## IRF9 proximity partners (BioID) in mouse RAW 264.7 macrophages after 18 h of IFN-β

IRF9 fused to the biotin ligase BirA* was expressed from a doxycycline-inducible construct in RAW 264.7 mouse macrophages, and proteins biotinylated near it were captured on streptavidin. Cells exposed to interferon-β for 18 hours were compared with untreated cells. IRF9 is the DNA-binding partner that joins STAT1 and STAT2 to form ISGF3, the transcription factor that switches on interferon-stimulated genes.

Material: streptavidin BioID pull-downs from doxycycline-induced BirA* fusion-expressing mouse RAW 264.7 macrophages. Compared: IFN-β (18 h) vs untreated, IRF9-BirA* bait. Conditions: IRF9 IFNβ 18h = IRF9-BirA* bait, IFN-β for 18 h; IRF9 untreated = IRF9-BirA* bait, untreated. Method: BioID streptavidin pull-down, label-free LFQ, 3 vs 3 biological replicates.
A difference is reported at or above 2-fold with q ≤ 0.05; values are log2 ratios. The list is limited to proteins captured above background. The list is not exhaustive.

Of 2034 proteins compared, 5 were higher and 1 lower in “IRF9 IFNβ 18h” than in “IRF9 untreated”.

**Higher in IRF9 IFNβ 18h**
Stat2 [+4.7]
Oas1a [+3.7]
Stat1 [+3.0]
Stat3 [+2.1]

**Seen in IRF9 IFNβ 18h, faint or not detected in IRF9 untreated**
Hck [3/3 replicates]

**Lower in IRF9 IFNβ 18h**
Dlst [-1.3]

STAT2 and STAT1, the other ISGF3 subunits, are labelled more near IRF9 after prolonged interferon exposure, together with the interferon-induced enzyme Oas1a. Because STAT1, STAT2 and Oas1a are themselves interferon-induced, part of the rise may reflect higher protein levels after 18 h rather than tighter association alone.